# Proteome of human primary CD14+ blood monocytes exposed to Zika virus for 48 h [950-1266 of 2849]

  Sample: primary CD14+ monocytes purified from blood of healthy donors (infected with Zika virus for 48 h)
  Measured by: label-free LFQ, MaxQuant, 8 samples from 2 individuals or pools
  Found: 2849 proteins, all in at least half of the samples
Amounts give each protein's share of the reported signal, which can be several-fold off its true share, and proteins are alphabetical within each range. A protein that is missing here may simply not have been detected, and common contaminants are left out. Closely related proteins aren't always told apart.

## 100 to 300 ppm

| gene name | protein name |
| --- | --- |
| ADK | Adenosine kinase |
| ADSS2 | Adenylosuccinate synthetase isozyme 2 |
| AGTRAP | Type-1 angiotensin II receptor-associated protein |
| ALDH4A1 | Delta-1-pyrroline-5-carboxylate dehydrogenase, mitochondrial |
| ANKRD44 | Serine/threonine-protein phosphatase 6 regulatory ankyrin repeat subunit B |
| AP1G1 | AP-1 complex subunit gamma-1 |
| AP2A2 | AP-2 complex subunit alpha-2 |
| AP3B1 | AP-3 complex subunit beta-1 |
| ARRB1 | Beta-arrestin-1 |
| ATG3 | Ubiquitin-like-conjugating enzyme ATG3 |
| BAX | Apoptosis regulator BAX |
| BSG | Basigin |
| CA2 | Carbonic anhydrase 2 |
| CALM3/CALM2/CALM1 | Calmodulin-3 |
| CCAR2 | Cell cycle and apoptosis regulator protein 2 |
| CD180 | CD180 antigen |
| CD36 | Platelet glycoprotein 4 |
| CD47 | Leukocyte surface antigen CD47 |
| CD63 | CD63 antigen |
| CD68 | Macrosialin |
| COPS4 | COP9 signalosome complex subunit 4 |
| CTSC | Dipeptidyl peptidase 1 |
| CTSL | Procathepsin L |
| CYRIA | CYFIP-related Rac1 interactor A |
| DCK | Deoxycytidine kinase |
| DCPS | m7GpppX diphosphatase |
| DDX1 | ATP-dependent RNA helicase DDX1 |
| DHRS4 | Dehydrogenase/reductase SDR family member 4 |
| DNAJA1 | DnaJ homolog subfamily A member 1 |
| DOK2 | Docking protein 2 |
| DPP7 | Dipeptidyl peptidase 2 |
| EIF2S2 | Eukaryotic translation initiation factor 2 subunit 2 |
| EIF3H | Eukaryotic translation initiation factor 3 subunit H |
| EIF3M | Eukaryotic translation initiation factor 3 subunit M |
| ELMO2 | Engulfment and cell motility protein 2 |
| EPB41 | Protein 4.1 |
| ERLIN1 | Erlin-1 |
| FDPS | Farnesyl pyrophosphate synthase |
| FES | Tyrosine-protein kinase Fes/Fps |
| FKBP4 | Peptidyl-prolyl cis-trans isomerase FKBP4 |
| FN1 | Fibronectin |
| FSCN1 | Fascin |
| FUS | RNA-binding protein FUS |
| GATD3 | Glutamine amidotransferase-like class 1 domain-containing protein 3, mitochondrial |
| GLB1 | Beta-galactosidase |
| GLO1 | Lactoylglutathione lyase |
| GLOD4 | Glyoxalase domain-containing protein 4 |
| GNAI3 | Guanine nucleotide-binding protein G(i) subunit alpha-3 |
| GPX4 | Phospholipid hydroperoxide glutathione peroxidase GPX4 |
| HMOX1 | Heme oxygenase 1 |
| HNMT | Histamine N-methyltransferase |
| HNRNPH2 | Heterogeneous nuclear ribonucleoprotein H2 |
| HUWE1 | E3 ubiquitin-protein ligase HUWE1 |
| ITGB1 | Integrin beta-1 |
| MAP2K3 | Dual specificity mitogen-activated protein kinase kinase 3 |
| MICAL1 | [F-actin]-monooxygenase MICAL1 |
| MPP1 | 55 kDa erythrocyte membrane protein |
| MSH5 | MutS protein homolog 5 |
| MX2 | Interferon-induced GTP-binding protein Mx2 |
| MYH14 | Myosin-14 |
| MYL1/MYL3 | Myosin light chain 1/3, skeletal muscle isoform |
| NACA | Nascent polypeptide-associated complex subunit alpha |
| NAP1L4 | Nucleosome assembly protein 1-like 4 |
| NCLN | BOS complex subunit NCLN |
| NDUFA13 | NADH dehydrogenase [ubiquinone] 1 alpha subcomplex subunit 13 |
| NDUFA6 | NADH dehydrogenase [ubiquinone] 1 alpha subcomplex subunit 6 |
| NDUFA8 | NADH dehydrogenase [ubiquinone] 1 alpha subcomplex subunit 8 |
| NDUFB10 | NADH dehydrogenase [ubiquinone] 1 beta subcomplex subunit 10 |
| NIPSNAP2 | Protein NipSnap homolog 2 |
| NIT2 | Omega-amidase NIT2 |
| NUP93 | Nuclear pore complex protein Nup93 |
| OXCT1 | Succinyl-CoA:3-ketoacid coenzyme A transferase 1, mitochondrial |
| OXSR1 | Serine/threonine-protein kinase OSR1 |
| PACSIN2 | Protein kinase C and casein kinase substrate in neurons protein 2 |
| PADI2 | Protein-arginine deiminase type-2 |
| PAFAH1B2 | Platelet-activating factor acetylhydrolase IB subunit alpha2 |
| PPA1 | Inorganic pyrophosphatase |
| PPIF | Peptidyl-prolyl cis-trans isomerase F, mitochondrial |
| PPP1CA | Serine/threonine-protein phosphatase PP1-alpha catalytic subunit |
| PPP2CA/PPP2CB | Serine/threonine-protein phosphatase 2A catalytic subunit alpha isoform |
| PPP6C | Serine/threonine-protein phosphatase 6 catalytic subunit |
| PSMB9 | Proteasome subunit beta type-9 |
| PSMD14 | 26S proteasome non-ATPase regulatory subunit 14 |
| PSMD4 | 26S proteasome non-ATPase regulatory subunit 4 |
| PTBP3 | Polypyrimidine tract-binding protein 3 |
| PTK2B | Protein-tyrosine kinase 2-beta |
| RAB1B | Ras-related protein Rab-1B |
| RAB6A/RAB6B | Ras-related protein Rab-6A |
| RAD23B | UV excision repair protein RAD23 homolog B |
| RAD50 | DNA repair protein RAD50 |
| RBBP4 | Histone-binding protein RBBP4 |
| RNASET2 | Ribonuclease T2 |
| RPL31 | Large ribosomal subunit protein eL31 |
| SBDS | Ribosome maturation protein SBDS |
| SCARB2 | Lysosome membrane protein 2 |
| SEC23B | Protein transport protein Sec23B |
| SEPTIN6 | Septin-6 |
| SERBP1 | SERPINE1 mRNA-binding protein 1 |
| SLC44A1 | Choline transporter-like protein 1 |
| SNRPA1 | U2 small nuclear ribonucleoprotein A' |
| SNX3 | Sorting nexin-3 |
| SRP68 | Signal recognition particle subunit SRP68 |
| SRPRB | Signal recognition particle receptor subunit beta |
| SRSF2 | Serine/arginine-rich splicing factor 2 |
| SSRP1 | FACT complex subunit SSRP1 |
| STOML2 | Stomatin-like protein 2, mitochondrial |
| STX11 | Syntaxin-11 |
| SUPT16H | FACT complex subunit SPT16 |
| TMCO1 | Calcium load-activated calcium channel |
| TRA2B | Transformer-2 protein homolog beta |
| UBE2D3/UBE2D2 | Ubiquitin-conjugating enzyme E2 D3 |
| UBR4 | E3 ubiquitin-protein ligase UBR4 |
| UFL1 | E3 UFM1-protein ligase 1 |
| UPF1 | Regulator of nonsense transcripts 1 |
| UQCRQ | Cytochrome b-c1 complex subunit 8 |
| USO1 | General vesicular transport factor p115 |
| USP14 | Ubiquitin carboxyl-terminal hydrolase 14 |
| VAPA | Vesicle-associated membrane protein-associated protein A |
| VPS35L | VPS35 endosomal protein-sorting factor-like |
| WAS | Actin nucleation-promoting factor WAS |
| WASHC5 | WASH complex subunit 5 |
| XPNPEP1 | Xaa-Pro aminopeptidase 1 |
| YBX1/YBX2/YBX3 | Y-box-binding protein 1 |

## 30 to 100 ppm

| gene | protein |
| --- | --- |
| ABCB7 | Iron-sulfur clusters transporter ABCB7, mitochondrial |
| ABCD3 | ATP-binding cassette sub-family D member 3 |
| ABHD10 | Palmitoyl-protein thioesterase ABHD10, mitochondrial |
| ABHD12 | Lysophosphatidylserine lipase ABHD12 |
| ABR | Active breakpoint cluster region-related protein |
| ACAT2 | Acetyl-CoA acetyltransferase, cytosolic |
| ACTL6A | Actin-like protein 6A |
| ADA | Adenosine deaminase |
| AFG3L2 | Mitochondrial inner membrane m-AAA protease component AFG3L2 |
| AGK | Acylglycerol kinase, mitochondrial |
| AIMP1 | Aminoacyl tRNA synthase complex-interacting multifunctional protein 1 |
| AIP | AH receptor-interacting protein |
| AMPD3 | AMP deaminase 3 |
| AP2S1 | AP-2 complex subunit sigma |
| APAF1 | Apoptotic protease-activating factor 1 |
| APBB1IP | Amyloid beta A4 precursor protein-binding family B member 1-interacting protein |
| APOBEC3A/APOBEC3B | DNA dC->dU-editing enzyme APOBEC-3A |
| ARHGAP17 | Rho GTPase-activating protein 17 |
| ARHGAP25 | Rho GTPase-activating protein 25 |
| ARHGAP9 | Rho GTPase-activating protein 9 |
| ARHGEF6 | Rho guanine nucleotide exchange factor 6 |
| ARL8A | ADP-ribosylation factor-like protein 8A |
| ARMT1 | Damage-control phosphatase ARMT1 |
| ARPC5 | Actin-related protein 2/3 complex subunit 5 |
| ATP13A1 | Endoplasmic reticulum transmembrane helix translocase |
| ATP2A3 | Sarcoplasmic/endoplasmic reticulum calcium ATPase 3 |
| ATP5MF | ATP synthase F(0) complex subunit f, mitochondrial |
| ATP6V1D | V-type proton ATPase subunit D |
| BROX | BRO1 domain-containing protein BROX |
| BTK | Tyrosine-protein kinase BTK |
| CD53 | Leukocyte surface antigen CD53 |
| CD74 | HLA class II histocompatibility antigen gamma chain |
| CELF2 | CUGBP Elav-like family member 2 |
| CHMP4B | Charged multivesicular body protein 4b |
| COASY | Bifunctional coenzyme A synthase |
| COMMD3 | COMM domain-containing protein 3 |
| COPS2 | COP9 signalosome complex subunit 2 |
| COPS6 | COP9 signalosome complex subunit 6 |
| COPZ1 | Coatomer subunit zeta-1 |
| COX6C | Cytochrome c oxidase subunit 6C |
| CPT2 | Carnitine O-palmitoyltransferase 2, mitochondrial |
| CRKL | Crk-like protein |
| CYB5B | Cytochrome b5 type B |
| CYBC1 | Cytochrome b-245 chaperone 1 |
| DCTN2 | Dynactin subunit 2 |
| DCXR | L-xylulose reductase |
| DDX19A/DDX19B | ATP-dependent RNA helicase DDX19A |
| DDX46 | Probable ATP-dependent RNA helicase DDX46 |
| DERA | Deoxyribose-phosphate aldolase |
| DLAT | Dihydrolipoyllysine-residue acetyltransferase component of pyruvate dehydrogenase complex, mitochondrial |
| DNAJA2 | DnaJ homolog subfamily A member 2 |
| DNAJC3 | DnaJ homolog subfamily C member 3 |
| DOCK11 | Dedicator of cytokinesis protein 11 |
| DOK3 | Docking protein 3 |
| DPM1 | Dolichol-phosphate mannosyltransferase subunit 1 |
| DRG1 | Developmentally-regulated GTP-binding protein 1 |
| EEFSEC | Selenocysteine-specific elongation factor |
| EIF2A | Eukaryotic translation initiation factor 2A |
| EIF3G | Eukaryotic translation initiation factor 3 subunit G |
| EIF4E | Eukaryotic translation initiation factor 4E |
| EIF5 | Eukaryotic translation initiation factor 5 |
| ELOB | Elongin-B |
| EMC1 | ER membrane protein complex subunit 1 |
| ENG | Endoglin |
| EPHX1 | Epoxide hydrolase 1 |
| ERGIC1 | Endoplasmic reticulum-Golgi intermediate compartment protein 1 |
| ETF1 | Eukaryotic peptide chain release factor subunit 1 |
| FAH | Fumarylacetoacetase |
| FAM120A | Constitutive coactivator of PPAR-gamma-like protein 1 |
| GBP1 | Guanylate-binding protein 1 |
| GIMAP8 | GTPase IMAP family member 8 |
| GLYR1 | Cytokine-like nuclear factor N-PAC |
| GM2A | Ganglioside GM2 activator |
| GMIP | GEM-interacting protein |
| GMPS | GMP synthase [glutamine-hydrolyzing] |
| GNAS | Guanine nucleotide-binding protein G(s) subunit alpha isoforms short |
| GNPDA1 | Glucosamine-6-phosphate deaminase 1 |
| GPNMB | Transmembrane glycoprotein NMB |
| GRPEL1 | GrpE protein homolog 1, mitochondrial |
| GSDME | Gasdermin-E |
| HCFC1 | Host cell factor 1 |
| HDGF | Hepatoma-derived growth factor |
| HEBP2 | Heme-binding protein 2 |
| HIBCH | 3-hydroxyisobutyryl-CoA hydrolase, mitochondrial |
| HLA-C | HLA class I histocompatibility antigen, C alpha chain |
| HLA-DMB | HLA class II histocompatibility antigen, DM beta chain |
| HNRNPAB | Heterogeneous nuclear ribonucleoprotein A/B |
| IDH3G | Isocitrate dehydrogenase [NAD] subunit gamma, mitochondrial |
| ILVBL | 2-hydroxyacyl-CoA lyase 2 |
| INPP5D | Phosphatidylinositol 3,4,5-trisphosphate 5-phosphatase 1 |
| IRF5 | Interferon regulatory factor 5 |
| KLC1 | Kinesin light chain 1 |
| LAMTOR1 | Ragulator complex protein LAMTOR1 |
| LCP2 | Lymphocyte cytosolic protein 2 |
| LILRB2 | Leukocyte immunoglobulin-like receptor subfamily B member 2 |
| LRRC25 | Leucine-rich repeat-containing protein 25 |
| LRRC47 | Leucine-rich repeat-containing protein 47 |
| LRRK2 | Leucine-rich repeat serine/threonine-protein kinase 2 |
| LYPLA1 | Acyl-protein thioesterase 1 |
| LYPLAL1 | Lysophospholipase-like protein 1 |
| MAPK3 | Mitogen-activated protein kinase 3 |
| MCCC2 | Methylcrotonoyl-CoA carboxylase beta chain, mitochondrial |
| MCU | Calcium uniporter protein, mitochondrial |
| MTA2 | Metastasis-associated protein MTA2 |
| NAP1L1 | Nucleosome assembly protein 1-like 1 |
| NASP | Nuclear autoantigenic sperm protein |
| NDUFB4 | NADH dehydrogenase [ubiquinone] 1 beta subcomplex subunit 4 |
| NDUFS5 | NADH dehydrogenase [ubiquinone] iron-sulfur protein 5 |
| NFKB2 | Nuclear factor NF-kappa-B p100 subunit |
| NHERF1 | Na(+)/H(+) exchange regulatory cofactor NHE-RF1 |
| NLRC4 | NLR family CARD domain-containing protein 4 |
| NMES1 | Normal mucosa of esophagus-specific gene 1 protein |
| NMT1 | Glycylpeptide N-tetradecanoyltransferase 1 |
| NRM | Nurim |
| NUDC | Nuclear migration protein nudC |
| NUDT5 | ADP-sugar pyrophosphatase |
| NUP160 | Nuclear pore complex protein Nup160 |
| NUP205 | Nuclear pore complex protein Nup205 |
| NUP42 | Nucleoporin NUP42 |
| NUTF2 | Nuclear transport factor 2 |
| OSBPL8 | Oxysterol-binding protein-related protein 8 |
| PAFAH1B3 | Platelet-activating factor acetylhydrolase IB subunit alpha1 |
| PAPSS1 | Bifunctional 3'-phosphoadenosine 5'-phosphosulfate synthase 1 |
| PARP1 | Poly [ADP-ribose] polymerase 1 |
| PCYT1A | Choline-phosphate cytidylyltransferase A |
| PDCD4 | Programmed cell death protein 4 |
| PDCD6 | Programmed cell death protein 6 |
| PECAM1 | Platelet endothelial cell adhesion molecule |
| PEX11B | Peroxisomal membrane protein 11B |
| PKP1 | Plakophilin-1 |
| PLBD2 | Putative phospholipase B-like 2 |
| PLOD3 | Multifunctional procollagen lysine hydroxylase and glycosyltransferase LH3 |
| PLXNB2 | Plexin-B2 |
| PRKACA | cAMP-dependent protein kinase catalytic subunit alpha |
| PRPF6 | Pre-mRNA-processing factor 6 |
| PSMD5 | 26S proteasome non-ATPase regulatory subunit 5 |
| PSPC1 | Paraspeckle component 1 |
| RAB18 | Ras-related protein Rab-18 |
| RAB1A | Ras-related protein Rab-1A |
| RAB5B | Ras-related protein Rab-5B |
| RANBP1 | Ran-specific GTPase-activating protein |
| RANGAP1 | Ran GTPase-activating protein 1 |
| RAP1A | Ras-related protein Rap-1A |
| RASSF2 | Ras association domain-containing protein 2 |
| RBM3 | RNA-binding protein 3 |
| RBM39 | RNA-binding protein 39 |
| RHOA | Transforming protein RhoA |
| RNASE3 | Eosinophil cationic protein |
| RO60 | RNA-binding protein RO60 |
| RPA2 | Replication protein A 32 kDa subunit |
| RPLP1 | Large ribosomal subunit protein P1 |
| RRAGC/RRAGD | Ras-related GTP-binding protein C |
| RTN3 | Reticulon-3 |
| RTRAF | RNA transcription, translation and transport factor protein |
| SAE1 | SUMO-activating enzyme subunit 1 |
| SCP2 | Sterol carrier protein 2 |
| SEC13 | Protein SEC13 homolog |
| SEC23A | Protein transport protein Sec23A |
| SEC63 | Translocation protein SEC63 homolog |
| SERPINA3 | Alpha-1-antichymotrypsin |
| SH3KBP1 | SH3 domain-containing kinase-binding protein 1 |
| SHTN1 | Shootin-1 |
| SKAP2 | Src kinase-associated phosphoprotein 2 |
| SLC11A1 | Natural resistance-associated macrophage protein 1 |
| SLC27A3 | Long-chain fatty acid transport protein 3 |
| SLC33A1 | Acetyl-coenzyme A transporter 1 |
| SMARCA5/SMARCA1 | SWI/SNF-related matrix-associated actin-dependent regulator of chromatin subfamily A member 5 |
| SMARCD2 | SWI/SNF-related matrix-associated actin-dependent regulator of chromatin subfamily D member 2 |
| SMU1 | WD40 repeat-containing protein SMU1 |
| SNRNP40 | U5 small nuclear ribonucleoprotein 40 kDa protein |
| SNRNP70 | U1 small nuclear ribonucleoprotein 70 kDa |
| SOD1 | Superoxide dismutase [Cu-Zn] |
| SPCS3 | Signal peptidase complex subunit 3 |
| SRSF6 | Serine/arginine-rich splicing factor 6 |
| SULT1A1 | Sulfotransferase 1A1 |
| TBL2 | Transducin beta-like protein 2 |
| TECR | Very-long-chain enoyl-CoA reductase |
| TMX4 | Thioredoxin-related transmembrane protein 4 |
| TNFAIP8L2 | Tumor necrosis factor alpha-induced protein 8-like protein 2 |
| TOLLIP | Toll-interacting protein |
| TOP1 | DNA topoisomerase 1 |
| TPD52L2 | Tumor protein D54 |
| TRIM21 | E3 ubiquitin-protein ligase TRIM21 |
| TXNDC12 | Thioredoxin domain-containing protein 12 |
| TXNRD2 | Thioredoxin reductase 2, mitochondrial |
| UBA2 | SUMO-activating enzyme subunit 2 |
| UPP1 | Uridine phosphorylase 1 |
| USP9X | Ubiquitin carboxyl-terminal hydrolase 9X |
| VAC14 | Protein VAC14 homolog |
| VNN2 | Pantetheine hydrolase VNN2 |
| VPS16 | Vacuolar protein sorting-associated protein 16 homolog |
| VPS18 | Vacuolar protein sorting-associated protein 18 homolog |
| XPO7 | Exportin-7 |
| ZMPSTE24 | CAAX prenyl protease 1 homolog |